# Saccharomyces cerevisiae YUR1 (Probable mannosyltransferase YUR1)

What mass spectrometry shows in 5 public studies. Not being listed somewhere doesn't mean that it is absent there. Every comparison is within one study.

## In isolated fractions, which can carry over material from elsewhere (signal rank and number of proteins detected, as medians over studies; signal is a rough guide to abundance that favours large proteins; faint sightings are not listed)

* cultured cells, ER membranes, Elo3 immunoisolation; no. 470 of 2100 (1 study)
* cultured cells, ER membranes, Rtn1 immunoisolation; no. 510 of 2300 (1 study)

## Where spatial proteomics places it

* golgi apparatus; yeast cells
* Golgi apparatus; yeast cells

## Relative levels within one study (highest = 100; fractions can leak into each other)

* fractions of cultured cells: ER membranes, Rtn1 immunoisolation 100, carbonate-washed membranes 17, crude membranes 7, whole 3

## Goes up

* tunicamycin (4 h) vs untreated, in rpn4 deletion cells, in wild-type Saccharomyces cerevisiae cells grown in SCD medium: 1.8× (n=4)
* desiccated and rehydrated soluble fraction vs total lysate, in clarified lysate of Saccharomyces cerevisiae BY4742 cells from log-phase culture: 2.3× (n=3)

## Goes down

* Zeocin vs untreated, in wild-type cells, in chromatin fraction of alpha-factor G1-arrested Saccharomyces cerevisiae cells: 2.4× (n=3)

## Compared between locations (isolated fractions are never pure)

* Elo3-isolated ER membranes vs whole cell lysate, in Saccharomyces cerevisiae cells expressing Elo3 bait grown in SCD complete medium: 23× higher (n=3)
* Rtn1-isolated ER membranes vs whole cell lysate, in Saccharomyces cerevisiae cells expressing Rtn1 bait grown in SCD complete medium: 20× higher (n=3)